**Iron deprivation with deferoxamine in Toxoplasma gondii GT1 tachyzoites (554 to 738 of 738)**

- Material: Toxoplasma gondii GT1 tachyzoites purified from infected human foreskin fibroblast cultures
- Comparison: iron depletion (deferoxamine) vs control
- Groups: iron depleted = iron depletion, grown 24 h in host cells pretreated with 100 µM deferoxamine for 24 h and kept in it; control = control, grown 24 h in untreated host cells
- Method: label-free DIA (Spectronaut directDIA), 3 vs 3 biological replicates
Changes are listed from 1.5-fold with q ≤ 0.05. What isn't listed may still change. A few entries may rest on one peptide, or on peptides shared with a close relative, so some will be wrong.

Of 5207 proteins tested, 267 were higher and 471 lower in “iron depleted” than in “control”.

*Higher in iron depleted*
putative myosin heavy chain (TGGT1_208370): 1.5-fold, 3/3 agree, q=0.02; rhoptry protein ROP9 (TGGT1_243730): 1.5-fold, 3/3 agree, q=0.02; putative ubiquitin (TGGT1_248460): 1.5-fold, 3/3 agree, q=0.02; zinc finger (CCCH type) motif-containing protein (TGGT1_219120): 1.5-fold, 3/3 agree, q=0.03; hypothetical protein (TGGT1_309870): 1.5-fold, 3/3 agree, q=0.03; activator of hsp90 atpase 1 family protein (TGGT1_244020): 1.5-fold, 3/3 agree, q=0.009.

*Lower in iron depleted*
ribosomal protein RPS15 (TGGT1_213350): 2-fold, 3/3 agree, q=0.02; pentatricopeptide repeat domain-containing protein (TGGT1_252210): 2-fold, 3/3 agree, q=0.03; Spc97 / Spc98 family protein (TGGT1_209970): 2-fold, 3/3 agree, q=0.04; ribosomal RNA large subunit methyltransferase J protein (TGGT1_207990): 2-fold, 3/3 agree, q=0.009; hypothetical protein (TGGT1_319720): 2-fold, 3/3 agree, q=0.04; DUF51 family protein (TGGT1_242000): 2-fold, 3/3 agree, q=0.03; cathepsin CPC1 (TGGT1_289620): 2-fold, 3/3 agree, q=0.02; hypothetical protein (TGGT1_230400): 2-fold, 3/3 agree, q=0.009; putative calcium signaling protein kinase RAD53 (TGGT1_258010): 2-fold, 3/3 agree, q=0.04; hypothetical protein (TGGT1_203820): 2-fold, 3/3 agree, q=0.01; MutS domain V domain-containing protein (TGGT1_261000): 2-fold, 3/3 agree, q=0.01; MCM2/3/5 family protein (TGGT1_216730): 2-fold, 3/3 agree, q=0.02; nuclear transport factor 2 (ntf2) domain-containing protein (TGGT1_243960): 2-fold, 3/3 agree, q=0.008; hypothetical protein (TGGT1_285650): 1.9-fold, 2/2 agree, q=0.05; hypothetical protein (TGGT1_311830): 1.9-fold, 3/3 agree, q=0.03; HEAT repeat-containing protein (TGGT1_229350): 1.9-fold, 3/3 agree, q=0.03; GNS1/SUR4 family protein (TGGT1_253880): 1.9-fold, 3/3 agree, q=0.04; hypothetical protein (TGGT1_240660): 1.9-fold, 3/3 agree, q=0.04; 3'5'-cyclic nucleotide phosphodiesterase domain-containing protein (TGGT1_266920): 1.9-fold, 3/3 agree, q=0.04; putative multiprotein bridging factor type 1 family transcriptional co-activator (TGGT1_278530): 1.9-fold, 3/3 agree, q=0.01; DEAD/DEAH box helicase domain-containing protein (TGGT1_259220): 1.9-fold, 3/3 agree, q=0.01; hypothetical protein (TGGT1_232150): 1.9-fold, 3/3 agree, q=0.02; elongator complex protein ELP3 (TGGT1_305480): 1.9-fold, 3/3 agree, q=0.009; TGGT1_203490: 1.9-fold, 3/3 agree, q=0.007; hypothetical protein (TGGT1_301480A): 1.9-fold, 3/3 agree, q=0.01; putative DNA replication licensing factor MCM4 (TGGT1_219700): 1.9-fold, 3/3 agree, q=0.02; DEAD/DEAH box helicase domain-containing protein (TGGT1_266110): 1.9-fold, 3/3 agree, q=0.02.
hypothetical protein (TGGT1_248110): 1.9-fold, 3/3 agree, q=0.02; hypothetical protein (TGGT1_312190): 1.9-fold, 3/3 agree, q=0.02; tubulin gamma chain (TGGT1_226870A): 1.9-fold, 3/3 agree, q=0.05; ribosomal protein RPL13 (TGGT1_263050): 1.9-fold, 3/3 agree, q=0.008; calcium-dependent protein kinase CDPK4 (TGGT1_237890): 1.9-fold, 3/3 agree, q=0.009; hypothetical protein (TGGT1_250790): 1.9-fold, 3/3 agree, q=0.03; hypothetical protein (TGGT1_313270): 1.9-fold, 3/3 agree, q=0.01; ATP-dependent metallopeptidase HflB subfamily protein (TGGT1_300020): 1.9-fold, 3/3 agree, q=0.008; hypothetical protein (TGGT1_281440): 1.9-fold, 3/3 agree, q=0.05; hypothetical protein (TGGT1_228670): 1.9-fold, 3/3 agree, q=0.01; DEAD/DEAH box helicase domain-containing protein (TGGT1_295010): 1.9-fold, 3/3 agree, q=0.02; CRAL/TRIO domain-containing protein (TGGT1_269390): 1.9-fold, 3/3 agree, q=0.03; R3H domain-containing protein (TGGT1_269740): 1.9-fold, 3/3 agree, q=0.02; GTPase activating protein for Arf protein (TGGT1_309220): 1.9-fold, 3/3 agree, q=0.03; hypothetical protein (TGGT1_271240): 1.9-fold, 3/3 agree, q=0.03; membrane protein FtsH1 (TGGT1_259260): 1.9-fold, 3/3 agree, q=0.04; WD domain, G-beta repeat-containing protein (TGGT1_311625): 1.8-fold, 3/3 agree, q=0.01; hypothetical protein (TGGT1_206640): 1.8-fold, 3/3 agree, q=0.03; hypothetical protein (TGGT1_222130): 1.8-fold, 3/3 agree, q=0.04; GTP-binding protein (TGGT1_244310): 1.8-fold, 3/3 agree, q=0.008; bystin protein (TGGT1_238240): 1.8-fold, 3/3 agree, q=0.02; E1-E2 ATPase subfamily protein (TGGT1_289070): 1.8-fold, 3/3 agree, q=0.02; MIF4G domain-containing protein (TGGT1_269180): 1.8-fold, 3/3 agree, q=0.01; hypothetical protein (TGGT1_287970): 1.8-fold, 2/2 agree, q=0.04; putative ADP-ribosylation factor family protein 2 (TGGT1_212950): 1.8-fold, 3/3 agree, q=0.05; zinc finger (CCCH type) motif-containing protein (TGGT1_309200): 1.8-fold, 3/3 agree, q=0.04; WD-40 repeat protein (TGGT1_234610): 1.8-fold, 3/3 agree, q=0.007.
hypothetical protein (TGGT1_267750): 1.8-fold, 3/3 agree, q=0.01; putative microtubule-associated protein RP/EB family (TGGT1_227650): 1.8-fold, 3/3 agree, q=0.04; hypothetical protein (TGGT1_264790): 1.8-fold, 3/3 agree, q=0.03; hypothetical protein (TGGT1_265470): 1.8-fold, 3/3 agree, q=0.03; CAP-Gly domain-containing protein (TGGT1_285220): 1.8-fold, 3/3 agree, q=0.01; hypothetical protein (TGGT1_283520): 1.8-fold, 3/3 agree, q=0.02; hypothetical protein (TGGT1_204310): 1.8-fold, 3/3 agree, q=0.02; RNA pseudouridine synthase superfamily protein (TGGT1_316680): 1.8-fold, 3/3 agree, q=0.009; putative protein c9orf32 (TGGT1_201720): 1.7-fold, 3/3 agree, q=0.05; putative ATP-citrate lyase (TGGT1_223840): 1.7-fold, 3/3 agree, q=0.04; ribosomal protein RPL10 (TGGT1_288720): 1.7-fold, 3/3 agree, q=0.02; zinc finger (CCCH type) motif-containing protein (TGGT1_213400): 1.7-fold, 3/3 agree, q=0.03; putative 50S ribosomal protein L13 (TGGT1_225240): 1.7-fold, 3/3 agree, q=0.03; hypothetical protein (TGGT1_285150): 1.7-fold, 3/3 agree, q=0.04; ribosomal protein L19 protein (TGGT1_313960): 1.7-fold, 3/3 agree, q=0.04; hypothetical protein (TGGT1_208490): 1.7-fold, 3/3 agree, q=0.01; dense granular protein GRA10 (TGGT1_268900): 1.7-fold, 3/3 agree, q=0.03; transporter, cation channel family protein (TGGT1_267720): 1.7-fold, 3/3 agree, q=0.03; cytidine and deoxycytidylate deaminase zinc-binding region domain-containing protein (TGGT1_200430): 1.7-fold, 3/3 agree, q=0.02; Zn-finger in Ran binding protein and others domain-containing protein (TGGT1_293710): 1.7-fold, 3/3 agree, q=0.03; hypothetical protein (TGGT1_312490): 1.7-fold, 3/3 agree, q=0.04; hypothetical protein (TGGT1_226050): 1.7-fold, 3/3 agree, q=0.05; hypothetical protein (TGGT1_204550): 1.7-fold, 3/3 agree, q=0.04; ubiquitin carboxyl-terminal hydrolase (TGGT1_210781): 1.7-fold, 3/3 agree, q=0.02; RNA recognition motif-containing protein (TGGT1_215400): 1.7-fold, 3/3 agree, q=0.009; ribosomal protein RPSA (TGGT1_266060): 1.7-fold, 3/3 agree, q=0.009; hypothetical protein (TGGT1_292190): 1.7-fold, 3/3 agree, q=0.03.
putative DNA ligase 1 (TGGT1_208580): 1.7-fold, 3/3 agree, q=0.03; protein phosphatase 2C domain-containing protein (TGGT1_237410): 1.7-fold, 3/3 agree, q=0.05; hypothetical protein (TGGT1_219738): 1.7-fold, 3/3 agree, q=0.04; NAD/NADP octopine/nopaline dehydrogenase, alpha-helical domain-containing protein (TGGT1_290200): 1.7-fold, 3/3 agree, q=0.02; hypothetical protein (TGGT1_228280): 1.7-fold, 3/3 agree, q=0.01; hypothetical protein (TGGT1_203960): 1.7-fold, 3/3 agree, q=0.02; elongation factor Tu GTP binding domain-containing protein (TGGT1_278550): 1.7-fold, 3/3 agree, q=0.04; chromodomain helicase DNA binding protein CHD1/SWI2/SNF2 (TGGT1_258240): 1.7-fold, 3/3 agree, q=0.008; sjoegren syndrome nuclear autoantigen 1 family protein (TGGT1_295450): 1.7-fold, 3/3 agree, q=0.04; hypothetical protein (TGGT1_289510): 1.7-fold, 3/3 agree, q=0.02; hypothetical protein (TGGT1_244460): 1.7-fold, 3/3 agree, q=0.03; putative zinc finger (C-x8-C-x5-C-x3-H)-2 (TGGT1_236840): 1.7-fold, 3/3 agree, q=0.01; putative pre-rRNA-processing protein PNO1 (TGGT1_220490): 1.7-fold, 3/3 agree, q=0.01; putative eukaryotic initiation factor-4E (TGGT1_315150): 1.7-fold, 3/3 agree, q=0.03; putative ribosome biogenesis protein NSA2 (TGGT1_242800): 1.7-fold, 3/3 agree, q=0.02; hypothetical protein (TGGT1_314480): 1.7-fold, 3/3 agree, q=0.01; putative myosin heavy chain (TGGT1_310450): 1.7-fold, 3/3 agree, q=0.03; hypothetical protein (TGGT1_209440): 1.7-fold, 3/3 agree, q=0.02; ribosomal protein RPL36 (TGGT1_238250): 1.7-fold, 3/3 agree, q=0.01; FUSE-binding protein 2 / KH-type splicing regulatory protein (TGGT1_216670): 1.6-fold, 3/3 agree, q=0.01; putative kelch repeat protein (TGGT1_286240): 1.6-fold, 3/3 agree, q=0.03; hypothetical protein (TGGT1_216210): 1.6-fold, 3/3 agree, q=0.008; hypothetical protein (TGGT1_289990): 1.6-fold, 3/3 agree, q=0.04; hypothetical protein (TGGT1_259650): 1.6-fold, 3/3 agree, q=0.02; CDP-alcohol phosphatidyltransferase superfamily protein (TGGT1_257510): 1.6-fold, 3/3 agree, q=0.03; tRNA pseudouridine synthase (TGGT1_224200): 1.6-fold, 3/3 agree, q=0.009; transporter, major facilitator family protein (TGGT1_318150): 1.6-fold, 3/3 agree, q=0.03.
putative integral membrane protein, GNS1/SUR4 family protein (TGGT1_205350): 1.6-fold, 3/3 agree, q=0.04; SWI2/SNF2-containing PHD finger protein (TGGT1_236970): 1.6-fold, 3/3 agree, q=0.02; ribosomal protein RPL6 (TGGT1_313390): 1.6-fold, 3/3 agree, q=0.008; hypothetical protein (TGGT1_312960): 1.6-fold, 3/3 agree, q=0.02; WD domain, G-beta repeat-containing protein (TGGT1_253060): 1.6-fold, 3/3 agree, q=0.04; ribosomal protein RPS16 (TGGT1_263040): 1.6-fold, 3/3 agree, q=0.007; CHORD protein (TGGT1_320040): 1.6-fold, 3/3 agree, q=0.02; ribosomal protein RPS14 (TGGT1_263700): 1.6-fold, 3/3 agree, q=0.02; endonuclease/exonuclease/phosphatase domain-containing protein (TGGT1_238400): 1.6-fold, 3/3 agree, q=0.02; ribosomal protein RPS6 (TGGT1_210690): 1.6-fold, 3/3 agree, q=0.01; putative activating signal cointegrator 1 complex subunit 3 (TGGT1_249810): 1.6-fold, 3/3 agree, q=0.02; eIF2 kinase IF2K-D (incomplete catalytic triad) (TGGT1_319610): 1.6-fold, 3/3 agree, q=0.03; cyclin2 related protein (TGGT1_267580): 1.6-fold, 3/3 agree, q=0.009; SPRY domain-containing protein (TGGT1_290270): 1.6-fold, 3/3 agree, q=0.01; histone arginine methyltransferase PRMT4/CARM1 (TGGT1_294270): 1.6-fold, 3/3 agree, q=0.01; O-sialoglycoprotein endopeptidase (TGGT1_202310): 1.6-fold, 3/3 agree, q=0.02; RecF/RecN/SMC N terminal domain-containing protein (TGGT1_231170): 1.6-fold, 3/3 agree, q=0.02; hypothetical protein (TGGT1_310500): 1.6-fold, 3/3 agree, q=0.03; ribosomal protein RPL35A (TGGT1_249250): 1.6-fold, 3/3 agree, q=0.03; DEAD (Asp-Glu-Ala-Asp) box polypeptide DDX3X (TGGT1_226250): 1.6-fold, 3/3 agree, q=0.009; ribosomal protein RPL44 (TGGT1_203630): 1.6-fold, 3/3 agree, q=0.02; hypothetical protein (TGGT1_307860): 1.6-fold, 3/3 agree, q=0.02; HEAT repeat-containing protein (TGGT1_220910): 1.6-fold, 3/3 agree, q=0.02; hypothetical protein (TGGT1_241840): 1.6-fold, 3/3 agree, q=0.03; SAG-related sequence SRS14A (TGGT1_254060): 1.6-fold, 3/3 agree, q=0.04; putative autophagy-related cysteine peptidase atg4 (TGGT1_206450): 1.6-fold, 3/3 agree, q=0.02; RecF/RecN/SMC N terminal domain-containing protein (TGGT1_297800): 1.6-fold, 3/3 agree, q=0.02.
hypothetical protein (TGGT1_313750): 1.6-fold, 3/3 agree, q=0.04; DNA-directed RNA polymerase I RPAC1 (TGGT1_267390): 1.6-fold, 3/3 agree, q=0.01; 18S rRNA biogenesis protein RCL1 protein (TGGT1_232390): 1.6-fold, 3/3 agree, q=0.02; serine/threonine specific protein phosphatase (TGGT1_314430): 1.6-fold, 3/3 agree, q=0.03; DEAD/DEAH box helicase domain-containing protein (TGGT1_253090): 1.6-fold, 3/3 agree, q=0.03; ribosomal protein RPS3 (TGGT1_232300): 1.6-fold, 3/3 agree, q=0.009; Zn-finger, RING domain containing protein (TGGT1_278490): 1.6-fold, 3/3 agree, q=0.01; zinc finger (CCCH type) motif-containing protein (TGGT1_311100): 1.6-fold, 3/3 agree, q=0.03; hypothetical protein (TGGT1_314470): 1.6-fold, 3/3 agree, q=0.03; general transcription factor IIE polypeptide 1 GTF2E1 (TGGT1_231010): 1.6-fold, 3/3 agree, q=0.04; hypothetical protein (TGGT1_228150): 1.6-fold, 3/3 agree, q=0.01; ribosomal protein RPS23 (TGGT1_229670): 1.6-fold, 3/3 agree, q=0.009; hypothetical protein (TGGT1_234470): 1.6-fold, 3/3 agree, q=0.02; hypothetical protein (TGGT1_229900): 1.6-fold, 3/3 agree, q=0.03; hypothetical protein (TGGT1_257170): 1.5-fold, 3/3 agree, q=0.03; ribosomal protein RPL7 (TGGT1_314810): 1.5-fold, 3/3 agree, q=0.009; ribosomal protein RPL34 (TGGT1_227600): 1.5-fold, 3/3 agree, q=0.02; hypothetical protein (TGGT1_314700): 1.5-fold, 3/3 agree, q=0.05; CRAL/TRIO domain-containing protein (TGGT1_310802): 1.5-fold, 3/3 agree, q=0.04; HCNGP family protein (TGGT1_217440): 1.5-fold, 3/3 agree, q=0.03; WD domain, G-beta repeat-containing protein (TGGT1_232380): 1.5-fold, 3/3 agree, q=0.02; hypothetical protein (TGGT1_313540): 1.5-fold, 3/3 agree, q=0.02; MIF4G domain-containing protein (TGGT1_254940): 1.5-fold, 3/3 agree, q=0.02; ribosomal protein RPL10A (TGGT1_215470): 1.5-fold, 3/3 agree, q=0.008; hypothetical protein (TGGT1_233340): 1.5-fold, 3/3 agree, q=0.03; hypothetical protein (TGGT1_202980): 1.5-fold, 3/3 agree, q=0.03; ribosomal protein RPS25 (TGGT1_231140): 1.5-fold, 3/3 agree, q=0.02.
hypothetical protein (TGGT1_240400): 1.5-fold, 3/3 agree, q=0.04; hypothetical protein (TGGT1_312660): 1.5-fold, 3/3 agree, q=0.04; putative eukaryotic translation initiation factor (TGGT1_257350): 1.5-fold, 3/3 agree, q=0.02; ribosomal protein RPS13 (TGGT1_270380): 1.5-fold, 3/3 agree, q=0.009; putative GAMM1 protein (TGGT1_315250): 1.5-fold, 3/3 agree, q=0.03; ribosomal protein RPL35 (TGGT1_250810): 1.5-fold, 3/3 agree, q=0.02; ribosomal protein RPL18A (TGGT1_262670): 1.5-fold, 3/3 agree, q=0.02; WD domain, G-beta repeat-containing protein (TGGT1_262410): 1.5-fold, 3/3 agree, q=0.04; ribosomal protein RPL27 (TGGT1_262690): 1.5-fold, 3/3 agree, q=0.02; hypothetical protein (TGGT1_228100): 1.5-fold, 3/3 agree, q=0.04; elongation factor TS protein (TGGT1_209010): 1.5-fold, 3/3 agree, q=0.03; hypothetical protein (TGGT1_220600): 1.5-fold, 3/3 agree, q=0.02; putative adhesion regulating molecule region protein (TGGT1_224110): 1.5-fold, 3/3 agree, q=0.03; putative ATP-binding cassette sub-family E member 1 (TGGT1_216790): 1.5-fold, 3/3 agree, q=0.02; ribosomal protein RPS4 (TGGT1_207440): 1.5-fold, 3/3 agree, q=0.01; putative membrane protein (TGGT1_241820): 1.5-fold, 3/3 agree, q=0.05; hypothetical protein (TGGT1_320550): 1.5-fold, 3/3 agree, q=0.05.